Title: Mus musculus Pseudouridylate synthase 1 homolog (Pus1)

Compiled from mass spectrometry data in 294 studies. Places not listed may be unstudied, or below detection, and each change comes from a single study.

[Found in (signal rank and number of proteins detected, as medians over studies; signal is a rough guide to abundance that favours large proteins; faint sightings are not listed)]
activated CD4+ T cells	#530 of 4600 (2 studies, 460 to 600)
MIN6 cells	#780 of 8300 (1 study)
E0771 cells	#940 of 6000 (1 study)
naive CD4+ T cells	#840 of 4200 (2 studies, 830 to 860)
N9 microglia	#1300 of 6300 (1 study)
preCFU-E bone marrow progenitors	#1100 of 4400 (1 study)
pluripotent stem cells	#1500 of 7000 (1 study)
LM3 cells	#1400 of 5800 (1 study)
activated B cells	#1700 of 7800 (2 studies, 1400 to 2000)
naive CD8+ T cells	#1400 of 4700 (2 studies, 990 to 1700)
preMegE bone marrow progenitors	#1300 of 4200 (1 study)
Th2 cells	#1700 of 7200 (2 studies, 1100 to 2300)
neuroblastoma tumor	#1800 of 8200 (2 studies, 1800 to 1900)
Pfa1 cells	#1300 of 4100 (1 study)
NSC-34 cells	#1600 of 6300 (1 study)
BV-2 cells	#1700 of 6200 (3 studies, 1200 to 2500)
CD8+ T cells	#1800 of 6600 (13 studies, middle half 1600 to 2200)
CLU177 cells	#1400 of 4100 (1 study)
pancreatic epithelial cells	#1600 of 5400 (1 study)
immortalized bone marrow-derived macrophages	#1700 of 5700 (2 studies, 1500 to 1900)
blood progenitor cells	#2000 of 8300 (1 study)
ML-1 cells	#1900 of 7000 (1 study)
B16-F10 cells	#2000 of 7400 (1 study)
small cell lung cancer cells	#1700 of 5700 (1 study)
cytotoxic T cells	#1900 of 6600 (5 studies, 1800 to 2200)
T cells	#1800 of 6100 (3 studies, 1700 to 2300)
immortalized macrophages	#1600 of 4900 (1 study)
IMG microglial cells	#2100 of 7700 (2 studies, 1700 to 2500)
kidney medullary cells	#1500 of 4200 (1 study)
bEnd.3 cells	#1700 of 5300 (2 studies, 1300 to 2100)
embryonic fibroblasts	#1900 of 6400 (19 studies, middle half 1700 to 2700)
Th17 cells	#1600 of 4600 (2 studies, 1200 to 2100)
T-cell blasts	#1600 of 4100 (1 study)
intestinal organoids	#1800 of 5300 (2 studies, 1700 to 1900)
mini-oocytes	#2000 of 6000 (1 study)
LLC cells	#1900 of 5500 (1 study)
spleen B cells	#2000 of 5900 (2 studies, 1900 to 2000)
BMA3.1A7 cells	#1900 of 5500 (1 study)
MEF cells	#1800 of 5100 (1 study)
hematopoietic progenitor cells	#2100 of 6600 (1 study)
natural killer cells	#1700 of 4600 (2 studies, 1600 to 1900)
activated splenocytes	#1800 of 5000 (1 study)
RAW264.7 cells	#1900 of 5100 (4 studies, 1200 to 2200)
CD4+ T cells	#2100 of 6600 (8 studies, middle half 1800 to 2500)
MutuDC cells	#2100 of 6400 (1 study)
primary myoblasts	#2000 of 6000 (1 study)
gastruloids	#1900 of 5000 (1 study)
lymph node T cells	#2200 of 7000 (1 study)
podocytes	#2300 of 7400 (1 study)
spinal cord macrophages	#2500 of 8400 (1 study)
B cells	#2200 of 6000 (3 studies, 2000 to 2200)
head	#2200 of 5800 (1 study)
pancreatic cancer organoids	#2000 of 5100 (1 study)
AML12 cells	#1800 of 4100 (3 studies, 1600 to 2100)
Pfa1 embryonic fibroblasts	#1300 of 1900 (1 study)
cancer-associated fibroblasts	#2200 of 5500 (1 study)
Hoxb8 progenitor cells	#2000 of 4800 (1 study)
lung adenocarcinoma cells	#2200 of 5500 (1 study)
Neuro-2a cells	#2500 of 6900 (3 studies, 2000 to 2600)
fetal liver HSPCs	#1800 of 3800 (1 study)
muscle satellite cells	#1600 of 2700 (1 study)
anterior presomitic mesoderm	#2600 of 7500 (1 study)
jejunum	#2500 of 6700 (2 studies)
MH22a cells	#2400 of 6300 (1 study)
NCU10K cells	#1800 of 3600 (1 study)
embryo	#2300 of 5700 (1 study)
embryonic stem cells	#2200 of 5000 (23 studies, middle half 2000 to 2400)
somites	#2700 of 7500 (1 study)
marginal zone B cells	#2200 of 4900 (1 study)
activated T cells	#1500 of 2300 (1 study)
splenic marginal zone B cells	#2200 of 4900 (1 study)
spermatogonia	#2700 of 7300 (1 study)
C2C12 cells	#2700 of 7200 (1 study)
lung tumor-derived cells	#1400 of 2000 (1 study)
primary neurons	#3100 of 9200 (1 study)
paw skin	#2700 of 6900 (2 studies, 2600 to 2800)
posterior presomitic mesoderm	#2800 of 7400 (1 study)
lineage-negative bone marrow cells	#2100 of 4000 (1 study)
muscle stem cells	#2600 of 5900 (2 studies, 2500 to 2600)
fibroblasts	#2700 of 6400 (2 studies)
small intestine	#2600 of 6000 (2 studies, 1900 to 3300)
NIH-3T3 cells	#2600 of 5800 (4 studies, 2300 to 2800)
intestine	#2700 of 6200 (2 studies, 2000 to 3400)
mIMCD-3 cells	#2400 of 5100 (2 studies, 2400 to 2500)
Paneth cells	#2300 of 4600 (1 study)
CGR8 cells	#2700 of 6000 (1 study)
cardiomyocytes	#2600 of 5800 (2 studies, 2500 to 2800)
spleen	#3100 of 7800 (8 studies, middle half 2800 to 3300)
Paneth cells (Mus musculus with Salmonella enterica)	#2400 of 4600 (1 study)
AML cells	#2600 of 5600 (1 study)
Hoxb8-FL cells	#1800 of 2600 (1 study)
microglia	#2900 of 6700 (6 studies, 1700 to 3600)
peritoneal macrophages	#3000 of 6800 (1 study)
blastocyst	#2400 of 4400 (3 studies, 2200 to 2600)
thymus	#3200 of 7800 (3 studies, 2400 to 4400)
colon (Mus musculus with Citrobacter rodentium)	#2500 of 4700 (1 study)
splenic red pulp macrophages	#2900 of 6400 (1 study)
colon	#3300 of 8200 (4 studies, 2700 to 4300)
retinal progenitor cells	#2500 of 4700 (1 study)
cortical astrocytes	#3000 of 6500 (1 study)
B16 cells	#2800 of 5600 (1 study)
J774A.1 cells	#2900 of 5900 (1 study)
heart left ventricle	#2700 of 5100 (2 studies, 2600 to 2900)
pancreatic cancer cells	#3200 of 7100 (1 study)
bone marrow	#3400 of 7600 (2 studies, 2700 to 4100)
iKras PDAC cells	#2800 of 5100 (1 study)
spermatocytes	#3300 of 7000 (1 study)
tenocytes	#3100 of 6200 (1 study)
hepatocytes	#3200 of 6600 (3 studies, 1100 to 4500)
glomeruli	#4000 of 9700 (1 study)
embryo head	#3500 of 7400 (1 study)
ovary	#3400 of 6900 (2 studies, 3300 to 3400)
GT1-7 cells	#2600 of 4200 (1 study)
spinal cord neural stem cells	#3000 of 5400 (1 study)
Ba/F3 cells	#3000 of 5300 (2 studies, 2800 to 3200)
induced regulatory T cells	#2500 of 3800 (1 study)
midbrain	#2900 of 5100 (1 study)
pericytes	#2900 of 5000 (1 study)
bone marrow pro/pre-B cells	#2700 of 4200 (1 study)
cultured microglia	#3500 of 7000 (1 study)
large intestine	#3600 of 7300 (1 study)
calvaria	#2900 of 4600 (1 study)
retina	#2900 of 4500 (1 study)
kidney tubules	#3400 of 6100 (2 studies, 3200 to 3500)
γδT17 cells	#3400 of 6100 (1 study)
preosteoclasts	#3300 of 5600 (1 study)
hepatoma cells	#4100 of 8600 (1 study)
gastric epithelial cells	#2900 of 4400 (1 study)
nucleus pulposus	#2900 of 4300 (1 study)
Hepa 1-6 cells	#3900 of 7800 (1 study)
pancreas	#3900 of 7400 (2 studies, 3500 to 4300)
spinal cord stem cell cultures	#3200 of 4900 (1 study)
kidney	#3500 of 6000 (13 studies, middle half 2800 to 3700)
lung fibroblasts	#3800 of 7100 (1 study)
bone marrow-derived macrophages	#3600 of 6300 (5 studies, 2200 to 3900)
blood myeloid cells	#3500 of 6000 (1 study)
pancreatic islets	#4200 of 8400 (3 studies, 4100 to 5000)
striatum	#3300 of 5100 (1 study)
femur	#3700 of 6200 (1 study)
bone marrow inflammatory monocytes	#3800 of 6700 (1 study)
forearm bone	#3800 of 6400 (1 study)
cardiac outflow tract	#3800 of 6200 (1 study)
peritoneal exudate cells	#3300 of 4700 (1 study)
cortical neurons	#4200 of 7700 (2 studies)
heart	#3900 of 6500 (3 studies, 1700 to 4200)
liver	#4000 of 6800 (22 studies, middle half 3600 to 4300)
lung	#4200 of 7000 (5 studies, 3000 to 6400)
stomach	#4500 of 7700 (2 studies, 4000 to 4900)
brown adipose tissue	#3900 of 6000 (4 studies, 2700 to 4400)
mast cells	#4200 of 6600 (1 study)
pelvis	#4000 of 6100 (1 study)
intestinal epithelial cells	#4400 of 7300 (1 study)
kidney glomerulus	#5000 of 8800 (1 study)
adipose tissue	#4300 of 6500 (1 study)
testis	#5000 of 8900 (2 studies, 4700 to 5300)
subcutaneous adipose tissue	#5100 of 8700 (1 study)
cortex	#4500 of 6700 (1 study)
colon epithelial cells	#4500 of 6800 (3 studies, 1600 to 4700)
visceral adipose tissue	#5100 of 8700 (1 study)
brain	#5400 of 9700 (2 studies, 5200 to 5700)
cerebellum	#4600 of 6900 (3 studies, 3700 to 4600)
epididymal white adipose tissue	#4600 of 6700 (2 studies, 4100 to 5100)
dorsal root ganglion	#5400 of 8800 (2 studies, 5200 to 5700)

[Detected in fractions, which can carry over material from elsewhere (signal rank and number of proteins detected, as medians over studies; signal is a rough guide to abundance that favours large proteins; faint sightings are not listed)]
embryonic stem cells, chromatin	#920 of 7900 (1 study)
heart, mitochondria	#880 of 3000 (1 study)
small intestinal epithelial cells, membranes	#1300 of 6400 (1 study)
mesothelial cells, membranes	#1300 of 6000 (1 study)
bone marrow, cytoplasm	#1700 of 7300 (1 study)
small intestinal epithelial cells, cytosol	#1500 of 4900 (1 study)
bone marrow, membranes	#2300 of 8900 (1 study)

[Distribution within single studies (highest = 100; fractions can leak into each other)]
blastocyst 100, 8-cell embryo 33, morula 30, 4-cell embryo 24, down to late 2-cell embryo 19
BV-2 cells 100, microglia 68, cultured microglia 40
small intestine 100, bone marrow 70, spleen 66, liver 59, down to brain 26
paw skin 100, dorsal spinal cord 39, dorsal root ganglion 37
fractions of neural stem cells: cytosol 100, whole 47, nucleus 9
fractions of 4T1 cells: motile vesicles 100, blebbisomes 57, large extracellular vesicles 9, small extracellular vesicles 8, down to 2800 g pellet 8

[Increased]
LPS + IL-4 stimulation vs naive [primary B cells from mouse lymph nodes, activated in culture]: 2.3x (n=3)
activated vs naive [primary B cells from mouse lymph nodes]: 2.1x (n=3)
LPS and IL-4 (24 h) vs naive [CD19+ B cells sorted from lymph nodes of adult C57BL/6 mice]: 1.7x (n=3)
anti-IgM (40 h) vs naive [B cells purified from lymph nodes of adult C57BL/6 mice]: 1.6x (n=3)
anti-IgM + anti-CD40 (40 h) vs naive [B cells purified from lymph nodes of adult C57BL/6 mice]: 1.7x (n=3)
anti-IgM + anti-CD40 + IL-4 (40 h) vs naive [B cells purified from lymph nodes of adult C57BL/6 mice]: 1.6x (n=3)
anti-IgM + IL-4 (40 h) vs naive [B cells purified from lymph nodes of adult C57BL/6 mice]: 1.5x (n=3)
blastocyst vs full-grown oocyte [blastocysts from C57BL/6J female x PWK/PhJ male mice, cultured in vitro from 8-cell embryos vs full-grown oocytes of C57BL/6J female mice]: quantified only in Blastocyst (n=2)
leukemia with heterozygous mutant IL7R vs control pro/pre-B cells [sorted CD45-intermediate B220-intermediate IgM-negative pro- and pre-B cell precursors from bone marrow of mice]: 1.6x (n=3)
leukemia with homozygous mutant IL7R vs control pro/pre-B cells [sorted CD45-intermediate B220-intermediate IgM-negative pro- and pre-B cell precursors from bone marrow of mice]: 2.3x (n=3)
day 3 vs day 0 of reprogramming, wild-type [mouse embryonic fibroblasts and early iPSC colonies during reprogramming with Yamanaka factors]: 2.6x (n=3)
day 3 vs day 0 of reprogramming, CYLD-deficient [mouse embryonic fibroblasts and early iPSC colonies during reprogramming with Yamanaka factors]: 2.8x (n=3)
Ssbp1 knockout vs control [ultrapure mitochondria isolated from hearts of 17-week-old mice]: 1.6x (n=5)
transfected Kdo2-lipid A (1 ng/mL, 24 h) vs untreated [immortalized bone-marrow-derived macrophages from mice]: 1.8x (n=3)
liver-specific Lonp1 knockout vs wild type [liver of mice]: 2.4x (n=3)
valinomycin vs vehicle [mouse NIH-3T3 fibroblasts]: quantified only in Valinomycin (n=3)
siRNA knockdown vs negative control siRNA [cultured NG2-positive pericytes from mouse skin]: 2x (n=3)

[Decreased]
DSS colitis day 80 vs healthy [decellularized extracellular matrix of colon from mice]: 4.5x (n=5)
C. rodentium-attached vs non-attached cells, wild-type infection at 6 dpi [EpCAM+ colonic epithelial cells sorted from distal colon of C57BL/6 mice]: 1.6x (n=3)
ZNG1 mutant vs wild type, both with Beng50 [cultured mouse cells with mutant ZNG1 vs cultured mouse cells with wild-type ZNG1]: 1.9x (n=4)
serum/LIF steady state vs 2iL ground state [mouse E14Tg2a embryonic stem cells]: 1.9x (n=3)
epiblast-like stem cells (72 h) vs 2iL ground state [mouse E14Tg2a embryonic stem cells]: 1.5x (n=3)
2iL to serum/LIF for 3 days vs 2iL [mouse E14Tg2a embryonic stem cells]: 1.7x (n=3)
2iL to serum/LIF for 7 days vs 2iL [mouse E14Tg2a embryonic stem cells]: 1.6x (n=3)
day 4 neutrophils vs day 0 progenitors, control cells [neutrophils differentiated from mouse Hoxb8 cells for 4 days vs mouse Hoxb8 cell-derived progenitors, before differentiation]: 2.5x (n=3)
zygotene vs leptotene spermatocytes [sorted male germ cells from mouse testis]: 1.7x (n=3)

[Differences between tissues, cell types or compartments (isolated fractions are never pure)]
MoVes vs small EVs [extracellular vesicles from mouse 4T1 breast cancer cells]: 13x higher (n=3)
MoVes vs large EVs [extracellular vesicles from mouse 4T1 breast cancer cells]: 9.2x higher (n=3)
kidney vs brain [Mus musculus]: 1.7x higher (n=2)
liver vs brain [Mus musculus]: 1.3x higher (n=2)
nucleus vs whole cell input [mouse neural stem cells]: 5.5x lower (n=4)
nucleus vs cytosol [mouse neural stem cells]: 12x lower (n=4)
TIS vs parental cell lysate [Mus musculus T-cell blasts]: 24x lower (n=3)
exosomes vs parental cell lysate [Mus musculus T-cell blasts]: 3.4x lower (n=3)
TIS vs parental cell lysate [Mus musculus T-cell blasts]: 64x lower (n=3)

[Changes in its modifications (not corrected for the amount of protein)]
T422 phosphorylation (Q9WU56): ErbB2 knock-in with ERRα knockout vs wild type [hearts of 15-week-old male FVB mice]: quantified only in KI:KO (n=5)
T422 phosphorylation (Q9WU56): day 3 vs day 1 after plating, Erk1 R84H [mouse NIH3T3 cell clones stably expressing human Erk1]: 1.9x higher (n=3)